== Phosphoproteome of human retinal pigment epithelial cells treated with okadaic acid (rows 1–131 of 5776) ==

Human retinal pigment epithelial cells treated with okadaic acid were compared with untreated cells. Okadaic acid is a marine toxin that inhibits the serine/threonine phosphatase PP2A, and PP1 at higher concentrations. It was used here as a reference for PP2A loss, because the study proposes that USP7 inhibitors act partly by impairing PP2A. Phosphopeptides were enriched on titanium dioxide after tandem-mass-tag labelling.

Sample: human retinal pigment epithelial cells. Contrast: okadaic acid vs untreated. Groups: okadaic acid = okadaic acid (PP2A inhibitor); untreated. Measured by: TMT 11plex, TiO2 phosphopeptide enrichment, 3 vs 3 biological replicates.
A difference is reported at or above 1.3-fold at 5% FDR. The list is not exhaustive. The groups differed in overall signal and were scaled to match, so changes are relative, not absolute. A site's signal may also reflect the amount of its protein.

Of 11106 phosphorylation sites tested, 3296 were higher and 2480 lower in “okadaic acid” than in “untreated”.

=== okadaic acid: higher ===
Vimentin (VIM S87) [P08670] [49-fold, 3/3 agree, q=4e-07]
Serine/threonine-protein kinase MRCK beta (CDC42BPB S414 and/or S417) [Q9Y5S2] [29-fold, 3/3 agree, q=6e-07]
Protein PRRC1 (PRRC1 S209) [Q96M27] [27-fold, 3/3 agree, q=1e-06]
Filamin-C (FLNC S2233) [Q14315] [23-fold, 3/3 agree, q=4e-07]
Talin-1 (TLN1 S2338) [Q9Y490] [22-fold, 3/3 agree, q=1e-06]
Vimentin (VIM S420) [P08670] [22-fold, 3/3 agree, q=9e-07]
Neuroblast differentiation-associated protein AHNAK (AHNAK S470) [Q09666] [22-fold, 3/3 agree, q=1e-06]
Transcription intermediary factor 1-beta (TRIM28 S501) [Q13263] [21-fold, 3/3 agree, q=1e-06]
Dual E2 ubiquitin-conjugating enzyme/E3 ubiquitin-protein ligase BIRC6 (BIRC6 S1261) [Q9NR09] [19-fold, 3/3 agree, q=7e-07]
Protein AHNAK2 (AHNAK2 S710) [Q8IVF2] [19-fold, 3/3 agree, q=1e-06]
Vimentin (VIM S412) [P08670] [19-fold, 3/3 agree, q=2e-06]
Microtubule-associated protein 4 (MAP4 S5) [P27816] [17-fold, 3/3 agree, q=3e-06]
DnaJ homolog subfamily C member 9 (DNAJC9 S215) [Q8WXX5] [15-fold, 3/3 agree, q=1e-06]
Neuroblast differentiation-associated protein AHNAK (AHNAK S1298) [Q09666] [14-fold, 3/3 agree, q=6e-07]
Ubiquitin carboxyl-terminal hydrolase CYLD (CYLD S418 and/or S422) [Q9NQC7] [14-fold, 3/3 agree, q=4e-06]
Vigilin (HDLBP S1245) [Q00341] [14-fold, 3/3 agree, q=3e-05]
A-kinase anchor protein 13 (AKAP13 S2567) [Q12802] [13-fold, 3/3 agree, q=4e-07]
Protein CDV3 homolog (CDV3 S30) [Q9UKY7] [13-fold, 3/3 agree, q=3e-06]
Talin-1 (TLN1 T144) [Q9Y490] [13-fold, 3/3 agree, q=4e-07]
Endophilin-A2 (SH3GL1/SH3GL3/SH3GL2 S2) [Q99961] [13-fold, 3/3 agree, q=2e-06]
Protein AHNAK2 (AHNAK2 S1036) [Q8IVF2] [13-fold, 3/3 agree, q=2e-05]
E3 SUMO-protein ligase RanBP2 (RANBP2 S1942) [P49792] [13-fold, 3/3 agree, q=9e-07]
E3 ubiquitin-protein ligase LRSAM1 (LRSAM1 S11) [Q6UWE0] [12-fold, 3/3 agree, q=4e-07]
Probable ATP-dependent RNA helicase DDX5 (DDX5 S520) [P17844] [12-fold, 3/3 agree, q=2e-06]
Neuroblast differentiation-associated protein AHNAK (AHNAK S2138) [Q09666] [12-fold, 3/3 agree, q=1e-05]
Uveal autoantigen with coiled-coil domains and ankyrin repeats (UACA T259) [Q9BZF9] [11-fold, 3/3 agree, q=2e-06]
Calpastatin (CAST S527) [P20810] [11-fold, 3/3 agree, q=1e-05]
Neuroblast differentiation-associated protein AHNAK (AHNAK S5125) [Q09666] [11-fold, 3/3 agree, q=4e-07]
Protein AHNAK2 (AHNAK2 S713) [Q8IVF2] [11-fold, 3/3 agree, q=1e-06]
Protein AHNAK2 (AHNAK2 S2280) [Q8IVF2] [11-fold, 3/3 agree, q=4e-07]
Microtubule-actin cross-linking factor 1, isoforms 1/2/3/4/5 (MACF1 T4937 and/or S4945 and/or S4946) [Q9UPN3] [11-fold, 3/3 agree, q=2e-06]
Neuroblast differentiation-associated protein AHNAK (AHNAK T3366) [Q09666] [11-fold, 3/3 agree, q=2e-06]
Desmoglein-2 (DSG2 S893) [Q14126] [11-fold, 3/3 agree, q=9e-07]
Interferon-inducible double-stranded RNA-dependent protein kinase activator A (PRKRA T171) [O75569] [11-fold, 3/3 agree, q=5e-06]
SH3 domain-binding protein 4 (SH3BP4 S251) [Q9P0V3] [10-fold, 3/3 agree, q=9e-07]
E3 ubiquitin-protein ligase HECTD1 (HECTD1 S1544) [Q9ULT8] [10-fold, 3/3 agree, q=1e-06]
Epidermal growth factor receptor (EGFR T1078) [P00533] [10-fold, 3/3 agree, q=9e-07]
Protein CDV3 homolog (CDV3 S8) [Q9UKY7] [10-fold, 3/3 agree, q=2e-06]
182 kDa tankyrase-1-binding protein (TNKS1BP1 S936) [Q9C0C2] [9.9-fold, 3/3 agree, q=4e-07]
Neuroblast differentiation-associated protein AHNAK (AHNAK S4360) [Q09666] [9.9-fold, 3/3 agree, q=2e-06]
THO complex subunit 1 (THOC1 T417 and/or T428) [Q96FV9] [9.8-fold, 3/3 agree, q=9e-07]
La-related protein 4B (LARP4B S556) [Q92615] [9.7-fold, 3/3 agree, q=2e-06]
Serrate RNA effector molecule homolog (SRRT S136) [Q9BXP5] [9.6-fold, 3/3 agree, q=4e-07]
Filamin-C (FLNC T2238) [Q14315] [9.6-fold, 3/3 agree, q=4e-06]
ATP-dependent RNA helicase DDX3X (DDX3X/DDX3Y S594) [O00571] [9.5-fold, 3/3 agree, q=1e-06]
CD2-associated protein (CD2AP S463) [Q9Y5K6] [9.5-fold, 3/3 agree, q=1e-06]
Ras-associated and pleckstrin homology domains-containing protein 1 (RAPH1 S571) [Q70E73] [9.4-fold, 3/3 agree, q=7e-05]
Paxillin (PXN S272) [P49023] [9.3-fold, 3/3 agree, q=4e-06]
UV excision repair protein RAD23 homolog B (RAD23B T155) [P54727] [9.2-fold, 3/3 agree, q=9e-07]
Microtubule-associated protein 1B (MAP1B S1520) [P46821] [9.1-fold, 3/3 agree, q=4e-07]
Microtubule-associated protein 1B (MAP1B S544) [P46821] [8.9-fold, 3/3 agree, q=2e-06]
Vimentin (VIM S430) [P08670] [8.9-fold, 3/3 agree, q=4e-07]
LIM domain only protein 7 (LMO7 S211) [Q8WWI1] [8.9-fold, 3/3 agree, q=2e-06]
Chromosome-associated kinesin KIF4A (KIF4A T799) [O95239] [8.8-fold, 3/3 agree, q=1e-06]
Rho guanine nucleotide exchange factor 2 (ARHGEF2 S142) [Q92974] [8.7-fold, 3/3 agree, q=1e-06]
ATP-dependent RNA helicase DDX3X (DDX3X/DDX3Y S74) [O00571] [8.6-fold, 3/3 agree, q=1e-06]
Neuroblast differentiation-associated protein AHNAK (AHNAK S1042) [Q09666] [8.6-fold, 3/3 agree, q=9e-07]
RNA-binding protein FUS (FUS S277) [P35637] [8.5-fold, 3/3 agree, q=2e-06]
182 kDa tankyrase-1-binding protein (TNKS1BP1 S882) [Q9C0C2] [8.5-fold, 3/3 agree, q=5e-07]
E3 SUMO-protein ligase RanBP2 (RANBP2/RGPD3/RGPD4 S809) [P49792] [8.5-fold, 3/3 agree, q=2e-06]
Eukaryotic translation initiation factor 2 subunit 2 (EIF2S2 S105) [P20042] [8.4-fold, 3/3 agree, q=5e-07]
Pleckstrin homology-like domain family B member 1 (PHLDB1 S638) [Q86UU1] [8.3-fold, 3/3 agree, q=9e-07]
Neuroblast differentiation-associated protein AHNAK (AHNAK S2287) [Q09666] [8.3-fold, 3/3 agree, q=2e-06]
LIM domain only protein 7 (LMO7 S926) [Q8WWI1] [8.2-fold, 3/3 agree, q=5e-05]
Keratin, type II cytoskeletal 8 (KRT8 S258) [P05787] [8.1-fold, 3/3 agree, q=1e-05]
RB1-inducible coiled-coil protein 1 (RB1CC1 S1286) [Q8TDY2] [8.1-fold, 3/3 agree, q=1e-06]

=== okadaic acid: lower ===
RNA-binding protein 15 (RBM15 S724) [Q96T37] [13-fold, 3/3 agree, q=1e-05]
Mediator of RNA polymerase II transcription subunit 14 (MED14 S986) [O60244] [7.1-fold, 3/3 agree, q=2e-06]
Nucleophosmin (NPM1 S139) [P06748] [6.5-fold, 3/3 agree, q=5e-06]
Ribosome-binding protein 1 (RRBP1 T1046) [Q9P2E9] [6.5-fold, 3/3 agree, q=4e-06]
Neuroblast differentiation-associated protein AHNAK (AHNAK S5784) [Q09666] [6.4-fold, 3/3 agree, q=8e-07]
RAB11-binding protein RELCH (RELCH S182) [Q9P260] [5.8-fold, 3/3 agree, q=6e-06]
WASH complex subunit 2A (WASHC2A/WASHC2C S704) [Q641Q2] [5.3-fold, 3/3 agree, q=2e-06]
Desmoplakin (DSP S2608) [P15924] [4.7-fold, 3/3 agree, q=2e-06]
Acetyl-CoA carboxylase 1 (ACACA S29) [Q13085] [4.7-fold, 3/3 agree, q=2e-06]
Amyloid beta precursor protein binding family B member 2 (APBB2 S334) [Q92870] [4.4-fold, 3/3 agree, q=2e-06]
Histone acetyltransferase KAT7 (KAT7 S57) [O95251] [4.2-fold, 3/3 agree, q=2e-06]
Protein FAM110A (FAM110A S189) [Q9BQ89] [4.1-fold, 3/3 agree, q=6e-06]
Leucine-rich repeat flightless-interacting protein 2 (LRRFIP2 S320) [Q9Y608] [3.9-fold, 3/3 agree, q=4e-05]
RANBP2-like and GRIP domain-containing protein 5/6 (RGPD5/RGPD8/RGPD1/… S788) [Q99666] [3.8-fold, 3/3 agree, q=2e-06]
LIM domain only protein 7 (LMO7 S988) [Q8WWI1] [3.8-fold, 3/3 agree, q=1e-05]
TBC1 domain family member 5 (TBC1D5 T552) [Q92609] [3.7-fold, 3/3 agree, q=1e-06]
DNA excision repair protein ERCC-6-like (ERCC6L S1028) [Q2NKX8] [3.7-fold, 3/3 agree, q=1e-05]
Remodeling and spacing factor 1 (RSF1 S397) [Q96T23] [3.6-fold, 3/3 agree, q=4e-06]
Matrix remodeling-associated protein 8 (MXRA8 S377) [Q9BRK3] [3.6-fold, 3/3 agree, q=4e-05]
Neuron navigator 1 (NAV1 S763) [Q8NEY1] [3.6-fold, 3/3 agree, q=4e-06]
Serine/arginine repetitive matrix protein 2 (SRRM2 S1424) [Q9UQ35] [3.5-fold, 3/3 agree, q=8e-06]
Pinin (PNN S100) [Q9H307] [3.5-fold, 3/3 agree, q=9e-07]
Serine/arginine repetitive matrix protein 2 (SRRM2 S783) [Q9UQ35] [3.5-fold, 3/3 agree, q=4e-06]
Tumor protein D54 (TPD52L2 S96) [O43399] [3.5-fold, 3/3 agree, q=5e-05]
Inhibitor of nuclear factor kappa-B kinase subunit beta (IKBKB S675) [O14920] [3.5-fold, 3/3 agree, q=8e-05]
Caveolae-associated protein 1 (CAVIN1 T376) [Q6NZI2] [3.5-fold, 3/3 agree, q=2e-06]
Nucleolin (NCL S591) [P19338] [3.4-fold, 3/3 agree, q=0.002]
RAB11-binding protein RELCH (RELCH S180) [Q9P260] [3.3-fold, 3/3 agree, q=3e-06]
Treacle protein (TCOF1 S156) [Q13428] [3.3-fold, 3/3 agree, q=2e-05]
FERM domain-containing protein 4A (FRMD4A S711) [Q9P2Q2] [3.3-fold, 3/3 agree, q=2e-06]
Nucleolin (NCL T84) [P19338] [3.2-fold, 3/3 agree, q=0.0001]
Bcl-2-associated transcription factor 1 (BCLAF1 S757) [Q9NYF8] [3.2-fold, 3/3 agree, q=6e-05]
R3H domain-containing protein 2 (R3HDM2 S315) [Q9Y2K5] [3.2-fold, 3/3 agree, q=2e-06]
Nucleophosmin (NPM1 T219) [P06748] [3.2-fold, 3/3 agree, q=0.001]
Moesin (MSN S407) [P26038] [3.1-fold, 3/3 agree, q=2e-06]
Nexilin (NEXN S162) [Q0ZGT2] [3.1-fold, 3/3 agree, q=2e-05]
LEM domain-containing protein 2 (LEMD2 T147) [Q8NC56] [3.1-fold, 3/3 agree, q=3e-05]
TATA element modulatory factor (TMF1 S344) [P82094] [3.1-fold, 3/3 agree, q=9e-06]
Ubiquitin carboxyl-terminal hydrolase CYLD (CYLD S399) [Q9NQC7] [3-fold, 3/3 agree, q=2e-05]
Nuclear pore complex protein Nup153 (NUP153 S192) [P49790] [3-fold, 3/3 agree, q=0.0006]
Histone H1.2 (H1-2 T31) [P16403] [3-fold, 3/3 agree, q=1e-05]
LIM domain only protein 7 (LMO7 T990) [Q8WWI1] [3-fold, 3/3 agree, q=3e-05]
Msx2-interacting protein (SPEN S1425) [Q96T58] [2.9-fold, 3/3 agree, q=8e-06]
Protein capicua homolog (CIC S1340) [Q96RK0] [2.9-fold, 3/3 agree, q=8e-06]
Lysine-specific demethylase PHF2 (PHF2 S905) [O75151] [2.9-fold, 3/3 agree, q=1e-05]
THO complex subunit 4 (ALYREF S94) [Q86V81] [2.9-fold, 3/3 agree, q=2e-05]
Ankyrin repeat domain-containing protein 17 (ANKRD17 S156) [O75179] [2.8-fold, 3/3 agree, q=4e-06]
Cyclin-L1 (CCNL1 S335) [Q9UK58] [2.8-fold, 3/3 agree, q=8e-06]
Protein ITPRID2 (ITPRID2 S153 and/or S156) [P28290] [2.8-fold, 3/3 agree, q=1e-05]
Proline/serine-rich coiled-coil protein 1 (PSRC1 S70) [Q6PGN9] [2.8-fold, 3/3 agree, q=8e-06]
Protein capicua homolog (CIC S1345) [Q96RK0] [2.8-fold, 3/3 agree, q=3e-06]
Programmed cell death protein 4 (PDCD4 T93) [Q53EL6] [2.8-fold, 3/3 agree, q=2e-06]
Nexilin (NEXN S160) [Q0ZGT2] [2.8-fold, 3/3 agree, q=4e-05]
Serine/threonine-protein kinase 3 (STK3 S316) [Q13188] [2.8-fold, 3/3 agree, q=1e-05]
Cell cycle and apoptosis regulator protein 2 (CCAR2 S675) [Q8N163] [2.8-fold, 3/3 agree, q=4e-05]
Microtubule-associated protein 1A (MAP1A S1160) [P78559] [2.8-fold, 3/3 agree, q=9e-06]
FK506-binding protein 15 (FKBP15 S1114) [Q5T1M5] [2.8-fold, 3/3 agree, q=1e-05]
CLIP-associating protein 2 (CLASP2 S327) [O75122] [2.8-fold, 3/3 agree, q=1e-05]
Plectin (PLEC S4382) [Q15149] [2.7-fold, 3/3 agree, q=0.0003]
Protein capicua homolog (CIC T1344) [Q96RK0] [2.7-fold, 3/3 agree, q=2e-05]
Dystonin (DST S2551) [Q03001] [2.7-fold, 3/3 agree, q=2e-05]
Microtubule-associated protein 1S (MAP1S S657) [Q66K74] [2.7-fold, 3/3 agree, q=8e-05]
Cdc42-interacting protein 4 (TRIP10 S298) [Q15642] [2.7-fold, 3/3 agree, q=2e-05]
Enhancer of mRNA-decapping protein 4 (EDC4 S879) [Q6P2E9] [2.7-fold, 3/3 agree, q=2e-05]
Scaffold attachment factor B2 (SAFB2 S598) [Q14151] [2.7-fold, 3/3 agree, q=4e-06]

Because phosphatase inhibition raises phosphorylation at many sites at once, the rising side of this comparison is broad. It is led by vimentin S87, S412 and S420, and by many sites on AHNAK, AHNAK2, talin-1 and filamin-C, proteins of the cytoskeleton and cell cortex. Falling sites include RBM15 S724, MED14 S986 and nucleophosmin S139.